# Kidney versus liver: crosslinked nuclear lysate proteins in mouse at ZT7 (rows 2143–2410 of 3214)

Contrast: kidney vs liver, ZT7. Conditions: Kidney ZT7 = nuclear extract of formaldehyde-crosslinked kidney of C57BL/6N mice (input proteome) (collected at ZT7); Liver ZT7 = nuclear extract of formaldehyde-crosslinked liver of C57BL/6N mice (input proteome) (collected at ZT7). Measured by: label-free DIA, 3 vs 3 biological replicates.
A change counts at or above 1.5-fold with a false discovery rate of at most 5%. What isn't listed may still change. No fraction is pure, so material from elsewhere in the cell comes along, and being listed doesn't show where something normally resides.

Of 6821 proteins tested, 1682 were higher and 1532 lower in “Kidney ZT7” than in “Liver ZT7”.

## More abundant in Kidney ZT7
- Eogt EGF domain-specific O-linked N-acetylglucosamine transferase  2.3×
- Nmrk1 Nicotinamide riboside kinase 1  2.3×
- Phldb1 Pleckstrin homology-like domain family B member 1  2.3×
- Kif5b Kinesin-1 heavy chain  2.3×
- Atp5f1e ATP synthase F(1) complex subunit epsilon, mitochondrial  2.3×
- Atpaf2 ATP synthase mitochondrial F1 complex assembly factor 2  2.3×
- Serpinb6 Serpin B6  2.3×
- Mars2 Methionine--tRNA ligase, mitochondrial  2.3×
- Mtmr6 Phosphatidylinositol-3,5-bisphosphate 3-phosphatase MTMR6  2.3×
- Q8VE95 UPF0598 protein C8orf82 homolog  2.3×
- Lin7c Protein lin-7 homolog C  2.3×
- Cdkn2c Cyclin-dependent kinase 4 inhibitor C  2.3×
- Arpp19 cAMP-regulated phosphoprotein 19  2.3×
- Ywhae 14-3-3 protein epsilon  2.3×
- Samd4b Protein Smaug homolog 2  2.3×
- Fh Fumarate hydratase, mitochondrial  2.3×
- Cyb5b Cytochrome b5 type B  2.3×
- Serpinf2 Alpha-2-antiplasmin  2.3×
- Hprt1 Hypoxanthine-guanine phosphoribosyltransferase  2.3×
- Mettl26 Methyltransferase-like 26  2.3×
- Hint2 Adenosine 5'-monophosphoramidase HINT2  2.3×
- Abhd11 sn-1-specific diacylglycerol lipase ABHD11  2.3×
- Serpinb6b NK13  2.3×
- Mthfsl 5-formyltetrahydrofolate cyclo-ligase  2.3×
- Ca14 Carbonic anhydrase 14  2.3×
- 2410004B18Rik Isoform of Q9CWU4, RIKEN cDNA 2410004B18 gene  2.2×
- Spr Sepiapterin reductase  2.2×
- Eif4g3 Eukaryotic translation initiation factor 4 gamma 3  2.2×
- Psmd10 26S proteasome non-ATPase regulatory subunit 10  2.2×
- Uba3 NEDD8-activating enzyme E1 catalytic subunit  2.2×
- Synrg Synergin gamma  2.2×
- Acat1 Acetyl-CoA acetyltransferase, mitochondrial  2.2×
- Map3k3 Mitogen-activated protein kinase kinase kinase 3  2.2×
- Slc22a8 Organic anion transporter 3  2.2×
- Gtpbp10 GTP-binding protein 10  2.2×
- Timm29 Mitochondrial import inner membrane translocase subunit Tim29  2.2×
- Gdi2 Rab GDP dissociation inhibitor beta  2.2×
- Dlst Dihydrolipoyllysine-residue succinyltransferase component of 2-oxoglutarate dehydrogenase complex, mitochondrial  2.2×
- Adss2 Adenylosuccinate synthetase isozyme 2  2.2×
- Flnb Filamin-B  2.2×
- Bpnt2 Golgi-resident adenosine 3',5'-bisphosphate 3'-phosphatase  2.2×
- Snx18 Sorting nexin-18  2.2×
- Gga1 ADP-ribosylation factor-binding protein GGA1  2.2×
- Iap IgE-binding protein  2.2×
- Cdkn1b Cyclin-dependent kinase inhibitor 1B  2.2×
- Atp5pb ATP synthase peripheral stalk subunit b, mitochondrial  2.2×
- Kmt2a Histone-lysine N-methyltransferase 2A  2.2×
- Dctn2 Dynactin subunit 2  2.2×
- Ngrn Neugrin  2.2×
- Tubb4b Tubulin beta-4B chain  2.2×
- Ivns1abp Influenza virus NS1A-binding protein homolog  2.2×
- Dync1li1 Cytoplasmic dynein 1 light intermediate chain 1  2.2×
- Rragc Ras-related GTP-binding protein C  2.2×
- Tgtp2/Tgtp1 T-cell-specific guanine nucleotide triphosphate-binding protein 2  2.2×
- Ist1 IST1 homolog  2.2×
- Hmgn1 Non-histone chromosomal protein HMG-14  2.2×
- Twf2 Twinfilin-2  2.2×
- Mdp1 Magnesium-dependent phosphatase 1  2.2×
- Mrps6 Small ribosomal subunit protein bS6m  2.2×
- Nhej1 Non-homologous end-joining factor 1  2.2×
- Ech1 Delta(3,5)-Delta(2,4)-dienoyl-CoA isomerase, mitochondrial  2.2×
- Spag9 C-Jun-amino-terminal kinase-interacting protein 4  2.2×
- Siae Sialate O-acetylesterase  2.2×
- Galnt2 Polypeptide N-acetylgalactosaminyltransferase 2  2.2×
- Epn2 Epsin-2  2.2×
- Niban1 Protein Niban 1  2.2×
- Lman2l VIP36-like protein  2.2×
- Pfdn2 Prefoldin subunit 2  2.2×
- Pde6d Retinal rod rhodopsin-sensitive cGMP 3',5'-cyclic phosphodiesterase subunit delta  2.2×
- Il4i1 L-amino-acid oxidase  2.2×
- Lmo7 LIM domain only 7  2.2×
- Tsr2 Pre-rRNA-processing protein TSR2 homolog  2.1×
- Sdhaf1 Succinate dehydrogenase assembly factor 1, mitochondrial  2.1×
- Mettl1 tRNA (guanine-N(7)-)-methyltransferase  2.1×
- Pycr2 Pyrroline-5-carboxylate reductase 2  2.1×
- Aak1 AP2-associated protein kinase 1  2.1×
- Tpp1 Tripeptidyl-peptidase 1  2.1×
- Snap23 Synaptosomal-associated protein 23  2.1×
- Agap1 Arf-GAP with GTPase, ANK repeat and PH domain-containing protein 1  2.1×
- Tmub1 Transmembrane and ubiquitin-like domain-containing protein 1  2.1×
- Trappc2l Trafficking protein particle complex subunit 2-like protein  2.1×
- Dmac2l ATP synthase subunit s, mitochondrial  2.1×
- Afm Afamin  2.1×
- Chmp6 Charged multivesicular body protein 6  2.1×
- Pfdn5 Prefoldin subunit 5  2.1×
- Rab4b Ras-related protein Rab-4B  2.1×
- Vipas39 Spermatogenesis-defective protein 39 homolog  2.1×
- Timm50 Mitochondrial import inner membrane translocase subunit TIM50  2.1×
- Lars2 Probable leucine--tRNA ligase, mitochondrial  2.1×
- Pfdn4 Isoform of Q3UWL8, Prefoldin subunit 4  2.1×
- Dnajc24 DnaJ homolog subfamily C member 24  2.1×
- Kidins220 Isoform of E9Q9B7, Kinase D-interacting substrate 220  2.1×
- Abi1 Abl interactor 1  2.1×
- Nudcd3 NudC domain-containing protein 3  2.1×
- Arsb Arylsulfatase B  2.1×
- Limd1 LIM domain-containing protein 1  2.1×
- Surf2 Surfeit locus protein 2  2.1×
- Des Desmin  2.1×
- Sfxn1 Sideroflexin-1  2.1×
- Pals1 Protein PALS1  2.1×
- Tatdn1 Deoxyribonuclease TATDN1  2.1×
- Sdhb Succinate dehydrogenase [ubiquinone] iron-sulfur subunit, mitochondrial  2.1×
- Ankrd13a Ankyrin repeat domain-containing protein 13A  2.1×
- Mettl27 Isoform of Q8BGM4, Methyltransferase like 27  2.1×
- Lyplal1 Lysophospholipase-like protein 1  2.1×
- Grn Progranulin  2.1×
- Bag1 BAG family molecular chaperone regulator 1  2.1×
- Ube2z Ubiquitin-conjugating enzyme E2 Z  2.1×
- Mtx2 Metaxin-2  2.1×
- Ccdc28a Isoform of Q8CEI3, Coiled-coil domain containing 28A  2.1×
- Prdx2 Peroxiredoxin-2  2.1×
- Stx12 Syntaxin-12  2.1×
- Sh2d4b SH2 domain-containing protein 4B  2.1×
- M6pr Cation-dependent mannose-6-phosphate receptor  2.1×
- Msra Mitochondrial peptide methionine sulfoxide reductase  2.1×
- Ilk Scaffold protein ILK  2.1×
- Papss1 Bifunctional 3'-phosphoadenosine 5'-phosphosulfate synthase 1  2.1×
- Clu Clusterin  2.1×
- Pitrm1 Presequence protease, mitochondrial  2.1×
- Arhgap6 Rho GTPase-activating protein 6  2.1×
- Sgk2 Serine/threonine-protein kinase Sgk2  2.1×
- Art3 Ecto-ADP-ribosyltransferase 3  2.1×
- Vti1b Vesicle transport through interaction with t-SNAREs homolog 1B  2.1×
- Nt5c3a Cytosolic 5'-nucleotidase 3A  2.1×
- Scrn2 Secernin-2  2.1×
- Hnmt Histamine N-methyltransferase  2.1×
- Nsfl1c NSFL1 cofactor p47  2.1×
- Nampt Nicotinamide phosphoribosyltransferase  2.1×
- Nudt8 Mitochondrial coenzyme A diphosphatase NUDT8  2.1×
- H1-2 Histone H1.2  2.1×
- Ugt3a1 UDP-glucuronosyltransferase 3A1  2.1×
- Plcb1 1-phosphatidylinositol 4,5-bisphosphate phosphodiesterase beta-1  2.1×
- Bpgm Bisphosphoglycerate mutase  2.1×
- Dag1 Dystroglycan 1  2.1×

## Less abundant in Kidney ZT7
- Stt3b Dolichyl-diphosphooligosaccharide--protein glycosyltransferase subunit STT3B  2.1×
- Trafd1 TRAF-type zinc finger domain-containing protein 1  2.1×
- Saraf Store-operated calcium entry-associated regulatory factor  2.1×
- Gtf2e1 General transcription factor IIE subunit 1  2.1×
- Vav2 Guanine nucleotide exchange factor VAV2  2.1×
- Qprt Nicotinate-nucleotide pyrophosphorylase [carboxylating]  2.1×
- Shtn1 Shootin-1  2.1×
- Ccnt1 Cyclin-T1  2.1×
- Eprs1 Bifunctional glutamate/proline--tRNA ligase  2.1×
- Znf281 Zinc finger protein 281  2.1×
- Wdr43 WD repeat-containing protein 43  2.1×
- Heca Hdc homolog, cell cycle regulator  2.1×
- Xpot Exportin-T  2×
- Arf6 ADP-ribosylation factor 6  2×
- Slc25a45 Solute carrier family 25 member 45  2×
- Ints2 Integrator complex subunit 2  2×
- Rps20 Small ribosomal subunit protein uS10  2×
- Txlng Gamma-taxilin  2×
- Bnip1 Vesicle transport protein SEC20  2×
- Rptor Regulatory-associated protein of mTOR  2×
- Gabarap Gamma-aminobutyric acid receptor-associated protein  2×
- Cd44 CD44 antigen  2×
- Tarbp2 RISC-loading complex subunit TARBP2  2×
- Eif3d Eukaryotic translation initiation factor 3 subunit D  2×
- Seh1l Nucleoporin SEH1  2×
- Chchd2 Coiled-coil-helix-coiled-coil-helix domain-containing protein 2  2×
- Cbr4 3-oxoacyl-[acyl-carrier-protein] reductase  2×
- Fpgs Folylpolyglutamate synthase, mitochondrial  2×
- Plg Plasminogen  2×
- Ces1d Carboxylesterase 1D  2×
- Vcpip1 Deubiquitinating protein VCPIP1  2×
- Mcm7 DNA replication licensing factor MCM7  2×
- Magi2 Membrane-associated guanylate kinase, WW and PDZ domain-containing protein 2  2×
- Glt1d1 Glycosyltransferase 1 domain-containing protein 1  2×
- Map3k20 Mitogen-activated protein kinase kinase kinase 20  2×
- Tasor Protein TASOR  2×
- Pes1 Pescadillo homolog  2×
- Aaas Aladin  2×
- Rps10 Small ribosomal subunit protein eS10  2×
- Sec22b Vesicle-trafficking protein SEC22b  2×
- Mau2 MAU2 chromatid cohesion factor homolog  2×
- Ugp2 UTP--glucose-1-phosphate uridylyltransferase  2×
- Naa25 N-alpha-acetyltransferase 25, NatB auxiliary subunit  2×
- Stradb STE20-related kinase adapter protein beta  2×
- Copg1 Coatomer subunit gamma-1  2×
- Irgm1 Immunity-related GTPase family M protein 1  2×
- Dnajc3 DnaJ homolog subfamily C member 3  2×
- Alas1 5-aminolevulinate synthase, non-specific, mitochondrial  2×
- Tmcc1 Transmembrane and coiled-coil domains protein 1  2×
- Stau1 Double-stranded RNA-binding protein Staufen homolog 1  2×
- Clp1 Polyribonucleotide 5'-hydroxyl-kinase Clp1  2×
- Parp10 Protein mono-ADP-ribosyltransferase PARP10  2×
- Ints5 Integrator complex subunit 5  2×
- Col5a2 Collagen alpha-2(V) chain  2×
- Mphosph8 M-phase phosphoprotein 8  2×
- Srp9 Signal recognition particle 9 kDa protein  2×
- Srm Spermidine synthase  2×
- Eed Polycomb protein EED  2×
- Aldh3a2 Aldehyde dehydrogenase family 3 member A2  2×
- Mcm2 DNA replication licensing factor MCM2  2×
- Wdr74 WD repeat-containing protein 74  2×
- Baiap2l1 BAR/IMD domain-containing adapter protein 2-like 1  2×
- Sacm1l Phosphatidylinositol-3-phosphatase SAC1  2×
- Sel1l Protein sel-1 homolog 1  2×
- Tubgcp2 Gamma-tubulin complex component 2  2×
- Stard4 StAR-related lipid transfer protein 4  2×
- Eif3l Eukaryotic translation initiation factor 3 subunit L  2×
- Sbf1 Myotubularin-related protein 5  2×
- Cyp4a10 Cytochrome P450 4A10  2×
- Tcp1 T-complex protein 1 subunit alpha  2×
- Pm20d1 N-fatty-acyl-amino acid synthase/hydrolase PM20D1  2×
- Phospho1 Phosphoethanolamine/phosphocholine phosphatase  2×
- Ddhd2 Triacylglycerol hydrolase DDHD2  2×
- Lsg1 Large subunit GTPase 1 homolog  2×
- Selenoo Protein adenylyltransferase SelO, mitochondrial  1.9×
- Tmem33 Transmembrane protein 33  1.9×
- Dcaf1 DDB1- and CUL4-associated factor 1  1.9×
- Snrpb Small nuclear ribonucleoprotein-associated protein B  1.9×
- Nmt1 Glycylpeptide N-tetradecanoyltransferase 1  1.9×
- Jup Junction plakoglobin  1.9×
- Riox2 Ribosomal oxygenase 2  1.9×
- Lrrc41 Leucine-rich repeat-containing protein 41  1.9×
- Ifitm3 Interferon-induced transmembrane protein 3  1.9×
- Rilp Rab-interacting lysosomal protein  1.9×
- Eif5b Eukaryotic translation initiation factor 5B  1.9×
- Utp6 U3 small nucleolar RNA-associated protein 6 homolog  1.9×
- Gtf2h4 General transcription factor IIH subunit 4  1.9×
- Wdr18 WD repeat-containing protein 18  1.9×
- Pah Phenylalanine-4-hydroxylase  1.9×
- Akt2 RAC-beta serine/threonine-protein kinase  1.9×
- Parn Poly(A)-specific ribonuclease PARN  1.9×
- Nup188 Nucleoporin NUP188  1.9×
- Iars1 Isoleucine--tRNA ligase, cytoplasmic  1.9×
- Optn Optineurin  1.9×
- H6pd GDH/6PGL endoplasmic bifunctional protein  1.9×
- Rhpn2 Rhophilin-2  1.9×
- Ppwd1 Peptidylprolyl isomerase domain and WD repeat-containing protein 1  1.9×
- Daam1 Disheveled-associated activator of morphogenesis 1  1.9×
- Rplp2 Large ribosomal subunit protein P2  1.9×
- Tnfaip8l1 Tumor necrosis factor alpha-induced protein 8-like protein 1  1.9×
- Hrg Histidine-rich glycoprotein  1.9×
- Sphk2 Sphingosine kinase 2  1.9×
- Ranbp6 Ran-binding protein 6  1.9×
- Bltp3a UHRF1 (ICBP90) binding protein 1  1.9×
- Grb7 Growth factor receptor-bound protein 7  1.9×
- Clk4 Dual specificity protein kinase CLK4  1.9×
- Gcdh Glutaryl-CoA dehydrogenase, mitochondrial  1.9×
- Hdac3 Histone deacetylase 3  1.9×
- Snx33 Sorting nexin-33  1.9×
- Kmo Kynurenine 3-monooxygenase  1.9×
- Dars1 Aspartate--tRNA ligase, cytoplasmic  1.9×
- Mospd2 Motile sperm domain-containing protein 2  1.9×
- Rrp9 U3 small nucleolar RNA-interacting protein 2  1.9×
- Exosc7 Exosome complex exonuclease RRP42  1.9×
- Ccnk Cyclin-K  1.9×
- Il6st Interleukin-6 receptor subunit beta  1.9×
- Por NADPH--cytochrome P450 reductase  1.9×
- Paxx Protein PAXX  1.9×
- Nab1 NGFI-A-binding protein 1  1.9×
- Naglu Alpha-N-acetylglucosaminidase  1.9×
- Stom Stomatin  1.9×
- Znf800 Zinc finger protein 800  1.9×
- Rps12 Small ribosomal subunit protein eS12  1.9×
- Tap2 Antigen peptide transporter 2  1.9×
- Ufsp2 Ufm1-specific protease 2  1.9×
- Dpyd Dihydropyrimidine dehydrogenase [NADP(+)]  1.9×
- Zyg11b Protein zyg-11 homolog B  1.9×
- Tep1 Telomerase protein component 1  1.9×
- Emc6 ER membrane protein complex subunit 6  1.9×
- Rps19 Small ribosomal subunit protein eS19  1.9×
- Las1l Ribosomal biogenesis protein LAS1L  1.9×
- Supt16h FACT complex subunit SPT16  1.9×
- Retsat All-trans-retinol 13,14-reductase  1.9×
- Cdkn2aip CDKN2A-interacting protein  1.9×